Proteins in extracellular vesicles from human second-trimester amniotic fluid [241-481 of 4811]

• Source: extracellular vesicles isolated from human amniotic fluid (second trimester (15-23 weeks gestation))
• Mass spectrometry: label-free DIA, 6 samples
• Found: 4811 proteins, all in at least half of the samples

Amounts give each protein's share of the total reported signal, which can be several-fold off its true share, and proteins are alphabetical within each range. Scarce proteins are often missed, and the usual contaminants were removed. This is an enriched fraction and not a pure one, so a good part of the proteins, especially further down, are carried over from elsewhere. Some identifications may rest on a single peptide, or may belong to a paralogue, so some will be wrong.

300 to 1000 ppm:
symbol	description
AFP	Alpha-fetoprotein
ARPC4	Actin-related protein 2/3 complex subunit 4
BAIAP2L1	BAR/IMD domain-containing adapter protein 2-like 1
BROX	BRO1 domain-containing protein BROX
CALM1/CALM2/CALM3	Calmodulin-1
CBR1	Carbonyl reductase [NADPH] 1
CD14	Monocyte differentiation antigen CD14
CEACAM1	Cell adhesion molecule CEACAM1
CHMP1B	Charged multivesicular body protein 1b
COL1A1	Collagen alpha-1(I) chain
CTNNBIP1	Beta-catenin-interacting protein 1
CTSA	Lysosomal protective protein
CTSD	Cathepsin D
FLT1	Vascular endothelial growth factor receptor 1
GALK1	Galactokinase
GSTA1	Glutathione S-transferase A1
HRG	Histidine-rich glycoprotein
HSPA2	Heat shock-related 70 kDa protein 2
IGKV3D-20	Immunoglobulin kappa variable 3D-20
IGLV3-9	Immunoglobulin lambda variable 3-9
MGAM2	Probable maltase-glucoamylase 2
MYH14	Myosin-14
OLFML3	Olfactomedin-like protein 3
PEBP1	Phosphatidylethanolamine-binding protein 1
POSTN	Periostin
PRDX6	Peroxiredoxin-6
PSMA1	Proteasome subunit alpha type-1
PSMA2	Proteasome subunit alpha type-2
PSMA3	Proteasome subunit alpha type-3
PSMA4	Proteasome subunit alpha type-4
PSMB1	Proteasome subunit beta type-1
PTPRJ	Receptor-type tyrosine-protein phosphatase eta
RAB5A	Ras-related protein Rab-5A
RHOC	Rho-related GTP-binding protein RhoC
SERPINF1	Pigment epithelium-derived factor
SERPINF2	Alpha-2-antiplasmin
SLC3A1	Amino acid transporter heavy chain SLC3A1
TPI1	Triosephosphate isomerase
TSKU	Tsukushi
TUBB	Tubulin beta chain
WDR1	WD repeat-containing protein 1

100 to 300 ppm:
gene	protein
A1BG	Alpha-1B-glycoprotein
A2ML1	Alpha-2-macroglobulin-like protein 1
ACO1	Cytoplasmic aconitate hydratase
ACSL4	Long-chain-fatty-acid--CoA ligase 4
ACTA2	Actin, aortic smooth muscle
ACTN1	Alpha-actinin-1
ACTR3	Actin-related protein 3
ADAMTS5	A disintegrin and metalloproteinase with thrombospondin motifs 5
ADGRG6	Adhesion G-protein coupled receptor G6
AGRN	Agrin
AHCY	Adenosylhomocysteinase
AHSG	Alpha-2-HS-glycoprotein
AKR1A1	Aldo-keto reductase family 1 member A1
ALDH3B1	Aldehyde dehydrogenase family 3 member B1
ALPI	Intestinal-type alkaline phosphatase
ANXA3	Annexin A3
AOC1	Diamine oxidase [copper-containing]
APCS	Serum amyloid P-component
APOC1	Apolipoprotein C-I
APOL1	Apolipoprotein L1
APRT	Adenine phosphoribosyltransferase
ARF6	ADP-ribosylation factor 6
ARHGDIA	Rho GDP-dissociation inhibitor 1
ASS1	Argininosuccinate synthase
ATRN	Attractin
B2M	Beta-2-microglobulin
B4GALT1	Beta-1,4-galactosyltransferase 1
BDH2	Dehydrogenase/reductase SDR family member 6
BMP1	Bone morphogenetic protein 1
C1S	Complement C1s subcomponent
C4B	Complement C4-B
C4BPA	C4b-binding protein alpha chain
CACNG6	Voltage-dependent calcium channel gamma-6 subunit
CAND1	Cullin-associated NEDD8-dissociated protein 1
CAPN7	Calpain-7
CAPZA1	F-actin-capping protein subunit alpha-1
CAT	Catalase
CCT2	T-complex protein 1 subunit beta
CCT3	T-complex protein 1 subunit gamma
CCT4	T-complex protein 1 subunit delta
CCT8	T-complex protein 1 subunit theta
CD47	Leukocyte surface antigen CD47
CD55	Complement decay-accelerating factor
CDC42	Cell division control protein 42 homolog
CDHR2	Cadherin-related family member 2
CEL	Bile salt-activated lipase
CFB	Complement factor B
CFH	Complement factor H
CHPF	Chondroitin sulfate synthase 2
CIB1	Calcium and integrin-binding protein 1
CKB	Creatine kinase B-type
CLDN4	Claudin-4
CLIC3	Chloride intracellular channel protein 3
CLRN3	Clarin-3
CLTC	Clathrin heavy chain 1
CNDP2	Cytosolic non-specific dipeptidase
COL1A2	Collagen alpha-2(I) chain
COL3A1	Collagen alpha-1(III) chain
COL6A3	Collagen alpha-3(VI) chain
CPNE8	Copine-8
CSTB	Cystatin-B
CTRB2	Chymotrypsinogen B2
CTSC	Dipeptidyl peptidase 1
CTSH	Pro-cathepsin H
CYSTM1	Cysteine-rich and transmembrane domain-containing protein 1
EEF1G	Elongation factor 1-gamma
EFEMP1	EGF-containing fibulin-like extracellular matrix protein 1
EIF3A	Eukaryotic translation initiation factor 3 subunit A
EIF4A1	Eukaryotic initiation factor 4A-I
EMILIN1	EMILIN-1
EMILIN2	EMILIN-2
ENPP3	Ectonucleotide pyrophosphatase/phosphodiesterase family member 3
ENPP7	Ectonucleotide pyrophosphatase/phosphodiesterase family member 7
EPS8	Epidermal growth factor receptor kinase substrate 8
F11R	Junctional adhesion molecule A
F13A1	Coagulation factor XIII A chain
F9	Coagulation factor IX
FAM3C	Protein FAM3C
FLNB	Filamin-B
FMOD	Fibromodulin
FSCN1	Fascin
GBA1	Lysosomal acid glucosylceramidase
GC	Vitamin D-binding protein
GLB1	Beta-galactosidase
GLIPR2	Golgi-associated plant pathogenesis-related protein 1
GNAI2	Guanine nucleotide-binding protein G(i) subunit alpha-2
GNAQ	Guanine nucleotide-binding protein G(q) subunit alpha
GNAS	Guanine nucleotide-binding protein G(s) subunit alpha isoforms short
GPI	Glucose-6-phosphate isomerase
HBD	Hemoglobin subunit delta
HSP90B1	Endoplasmin
HTRA1	Serine protease HTRA1
IGHV3-49	Immunoglobulin heavy variable 3-49
IGHV3-72	Immunoglobulin heavy variable 3-72
IGHV3-74	Immunoglobulin heavy variable 3-74
IGHV4-34	Immunoglobulin heavy variable 4-34
IGHV5-51	Immunoglobulin heavy variable 5-51
IGKV1-12/IGKV1D-12	Immunoglobulin kappa variable 1-12
IGKV1-27	Immunoglobulin kappa variable 1-27
IGKV2D-24/IGKV2-24	Probable non-functional immunoglobulin kappa variable 2D-24
IGKV3D-15	Immunoglobulin kappa variable 3D-15
IGLV1-51	Immunoglobulin lambda variable 1-51
KNG1	Kininogen-1
KRAS	GTPase KRas
LAMA5	Laminin subunit alpha-5
LAMB2	Laminin subunit beta-2
LAP3	Cytosol aminopeptidase
LBP	Lipopolysaccharide-binding protein
LDHB	L-lactate dehydrogenase B chain
LGALS4	Galectin-4
LRP1	Prolow-density lipoprotein receptor-related protein 1
LY6G6C	Lymphocyte antigen 6 complex locus protein G6c
LYPLA1	Acyl-protein thioesterase 1
MAL2	Protein MAL2
MAMDC4	Apical endosomal glycoprotein
MANBA	Beta-mannosidase
MEGF9	Multiple epidermal growth factor-like domains protein 9
MEST	Mesoderm-specific transcript homolog protein
MGAM	Maltase-glucoamylase
MSLN	Mesothelin
MVB12A	Multivesicular body subunit 12A
MYH10	Myosin-10
MYH11	Myosin-11
MYL6B	Myosin light chain 6B
MYO1A	Unconventional myosin-Ia
MYO1C	Unconventional myosin-Ic
NIBAN2	Protein Niban 2
NID1	Nidogen-1
NID2	Nidogen-2
NPEPPS	Puromycin-sensitive aminopeptidase
NRAS	GTPase NRas
P0DOX2	Immunoglobulin alpha-2 heavy chain
PCOLCE	Procollagen C-endopeptidase enhancer 1
PDCD10	Programmed cell death protein 10
PEF1	Peflin
PGAM1	Phosphoglycerate mutase 1
PGD	6-phosphogluconate dehydrogenase, decarboxylating
PGM1	Phosphoglucomutase-1
PHGDH	D-3-phosphoglycerate dehydrogenase
PPIP5K2	Inositol hexakisphosphate and diphosphoinositol-pentakisphosphate kinase 2
PRDX1	Peroxiredoxin-1
PRG2	Bone marrow proteoglycan
PROS1	Vitamin K-dependent protein S
PRSS8	Prostasin
PSG1	Pregnancy-specific beta-1-glycoprotein 1
PSMA5	Proteasome subunit alpha type-5
PSMB3	Proteasome subunit beta type-3
PSMB4	Proteasome subunit beta type-4
PSMB5	Proteasome subunit beta type-5
PXDN	Peroxidasin homolog
PYGL	Glycogen phosphorylase, liver form
RAB1B	Ras-related protein Rab-1B
RACK1	Small ribosomal subunit protein RACK1
RAN	GTP-binding nuclear protein Ran
RARRES1	Retinoic acid receptor responder protein 1
REG3G	Regenerating islet-derived protein 3-gamma
RNPEP	Aminopeptidase B
RPLP0	Large ribosomal subunit protein uL10
RPS11	Small ribosomal subunit protein uS17
RPS16	Small ribosomal subunit protein uS9
RPS3	Small ribosomal subunit protein uS3
RPS9	Small ribosomal subunit protein uS4
RPSA	Small ribosomal subunit protein uS2
RRAS	Ras-related protein R-Ras
S100A14	Protein S100-A14
SAA4	Serum amyloid A-4 protein
SERPINA4	Kallistatin
SERPINE1	Plasminogen activator inhibitor 1
SFN	14-3-3 protein sigma
SFTPA2/SFTPA1	Pulmonary surfactant-associated protein A2
SFTPB	Pulmonary surfactant-associated protein B
SHBG	Sex hormone-binding globulin
SIRPA	Tyrosine-protein phosphatase non-receptor type substrate 1
SLC15A1	Solute carrier family 15 member 1
SLC44A2	Choline transporter-like protein 2
SLC46A1	Proton-coupled folate transporter
SLC5A1	Sodium/glucose cotransporter 1
SLCO4C1	Solute carrier organic anion transporter family member 4C1
SMIM1	Small integral membrane protein 1
SMPDL3B	Acid sphingomyelinase-like phosphodiesterase 3b
SNAP23	Synaptosomal-associated protein 23
SRI	Sorcin
STOM	Stomatin
STXBP2	Syntaxin-binding protein 2
SULT1A3/SULT1A4	Sulfotransferase 1A3
TAGLN2	Transgelin-2
TALDO1	Transaldolase
TCP1	T-complex protein 1 subunit alpha
TM4SF20	Transmembrane 4 L6 family member 20
TPP1	Tripeptidyl-peptidase 1
TRIM23	E3 ubiquitin-protein ligase TRIM23
TUBA3C/TUBA3D	Tubulin alpha-3C chain
TYMP	Thymidine phosphorylase
UGP2	UTP--glucose-1-phosphate uridylyltransferase
VAT1	Synaptic vesicle membrane protein VAT-1 homolog
VCAN	Versican core protein
VPS28	Vacuolar protein sorting-associated protein 28 homolog
VPS4B	Vacuolar protein sorting-associated protein 4B
YWHAE	14-3-3 protein epsilon
YWHAG	14-3-3 protein gamma